== Colonic luminal metabolites of untreated mice by positive-mode LC-MS/MS ==

Luminal contents of the colon were sampled from C57BL/6 mice that drank vehicle water for 24 hours. They were the untreated controls in an experiment examining the effects of oral amoxicillin along the gut. Polar small molecules were measured by untargeted reversed-phase LC-MS/MS in positive electrospray mode.

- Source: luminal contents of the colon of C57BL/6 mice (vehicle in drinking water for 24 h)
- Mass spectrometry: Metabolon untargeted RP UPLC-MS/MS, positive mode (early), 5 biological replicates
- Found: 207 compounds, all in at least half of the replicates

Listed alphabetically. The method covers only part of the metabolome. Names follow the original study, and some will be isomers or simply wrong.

- 1-Methyl-4-imidazoleacetic acid
- 1-Methyl-5-imidazoleacetic acid
- 1-Methyladenine
- 1-Methylhistamine
- 1-Methylhistidine
- 2'-CMP or 3'-CMP: found in 4 of 5
- 2'-O-Methylcytidine
- 2,8-Quinolinediol
- 2-Aminophenol
- 2-Hydroxyglutaric acid
- 2-Hydroxyquinoline
- 2-Oxoarginine (tentative)
- 3-Amino-2-piperidone
- 3-Aminoisobutyric acid
- 3-Hydroxyisovalerylcarnitine
- 3-Methylhistidine
- 3-Ureidopropionic acid
- 4-Guanidinobutanoic acid
- 5-Aminovaleric acid
- 5-Hydroxylysine
- 5-Methyl-2'-deoxycytidine
- 5-Methylcytosine
- 6-Hydroxydaidzein
- 7-Methylguanine
- Adenine
- Adenosine
- ADMA or SDMA
- Agmatine
- Ala-Leu-Ala
- Alanine
- Alanylhistidine
- Alanylleucine
- Alanyllysine
- Alanylproline
- alpha-Glutamylglutamic acid
- Anserine
- Anthranilic acid
- Arginine
- Argininic acid (tentative)
- Argininosuccinic acid
- Aspartic acid
- beta-Alanine
- Betaine
- Betonicine
- CAR 2:0
- CAR 3:0
- CAR 3:0;DC: found in 4 of 5
- CAR 4:0
- CAR 4:0;OH
- CAR 5:0: found in 4 of 5
- CAR 5:0;DC
- CAR 6:0
- Carboxyethyl-GABA
- Carboxymethylproline
- Carnitine
- Choline
- cis-Urocanic acid
- Citrulline
- CMP
- Creatine
- Cyclo(His-Pro)
- Cystathionine
- Cysteinesulfinic acid
- Cysteinylglycine
- Cysteinylglycine disulfide (tentative): found in 4 of 5
- Cytidine
- Cytosine
- dAMP
- dCMP
- Deoxyadenosine
- Deoxycarnitine
- Deoxycytidine
- Deoxymugineic acid: found in 4 of 5
- Diacetylchitobiose
- Diaminopimelic acid
- Dimethylglycine
- Dipicolinic acid
- Ectoine
- Ergothioneine
- Formiminoglutamic acid
- Fructosyllysine
- gamma-Glutamyl-epsilon-lysine
- gamma-Glutamylcitrulline (tentative): found in 4 of 5
- gamma-Glutamylisoleucine (tentative)
- gamma-Glutamylleucine
- gamma-Glutamyllysine
- gamma-Glutamylphenylalanine
- Glutamic acid
- Glutamic acid 5-methyl ester
- Glutamine
- Glutaminylleucine
- Glycerol 3-phosphate
- Glycerophosphoglycerol
- Glycine
- Glycylisoleucine
- Glycylleucine
- Glycylproline
- Glycylvaline
- GMP
- Guanidoacetic acid
- Guanine
- Histamine
- Histidylalanine
- Homocitrulline
- Homostachydrine (tentative): found in 4 of 5
- Hydroxymethylpyrimidine
- Hydroxytrimethyllysine (tentative)
- Hypotaurine
- Imidazoleacetic acid
- Imidazolelactic acid
- Imidazolepropionic acid
- Inosine
- Isoleucine
- Kynurenine
- Leucine
- Leucylalanine
- Leucylglutamine (tentative)
- Leucylglycine
- Lys-Leu
- Lysine
- Lysylalanine
- Methionine
- Methionine sulfone
- Methionine sulfoxide
- Methylguanidine
- Methylphosphate
- N,N-Dimethyl-5-aminovaleric acid: found in 3 of 5
- N,N-Dimethylalanine
- N-Acetyl-1-methylhistidine (tentative): found in 4 of 5
- N-Acetylagmatine: found in 4 of 5
- N-Acetylarginine
- N-Acetylasparagine
- N-Acetylcadaverine
- N-Acetylcitrulline
- N-Acetylcysteine
- N-Acetylglucosamine or N-Acetylgalactosamine
- N-Acetylglutamic acid
- N-Acetylhistamine
- N-Acetylhistidine
- N-Acetylisoputreanine
- N-Acetylmethionine sulfoxide
- N-Acetylneuraminic acid
- N-Acetylproline: found in 4 of 5
- N-Acetylputrescine
- N-Acetylserine
- N-alpha-Acetylornithine
- N-Carbamoylputrescine: found in 4 of 5
- N-Methyl-GABA
- N-Methylalanine
- N-Methylproline
- N-Monomethylarginine
- N1,N8-Diacetylspermidine (tentative)
- N1-Acetylspermidine
- N1-Methyl-2-pyridone-5-carboxamide: found in 4 of 5
- N1-Methyl-4-pyridone-3-carboxamide
- N6,N6,N6-Trimethyllysine
- N6,N6-Dimethyllysine: found in 4 of 5
- N6-Carboxymethyllysine
- N6-Methyllysine
- Nicotinamide riboside
- Nicotinic acid
- Nicotinic acid riboside
- o-Tyrosine
- Ornithine
- Pantetheine
- Pantothenic acid
- Phe-Ala
- Phe-Gly
- Phenethylamine
- Phenylalanine
- Phosphate
- Phosphocholine
- Picolinic acid
- Pipecolic acid
- Piperidine
- Proline
- Prolylproline
- Putrescine: found in 4 of 5
- Pyridoxal
- Pyridoxamine
- Pyridoxine: found in 3 of 5
- Pyrraline
- Quinolinic acid
- Riboflavin
- S-Methylcysteine
- Sarcosine
- Serine
- Serotonin
- Spermidine
- Succinylcarnitine
- Taurine
- Thiamine
- Threonine
- Threonylphenylalanine
- trans-4-Hydroxyproline
- Trimethylamine N-oxide
- Tryptophan
- Tryptophylglycine
- Tyrosine
- UMP: found in 3 of 5
- Uracil
- Urocanic acid
- Valine
- Valylglutamine
- Valylleucine
- Xanthine
- Xanthurenic acid

The colon list carries bacterial products such as imidazolepropionic acid, putrescine, 5-aminovaleric acid and diaminopimelic acid.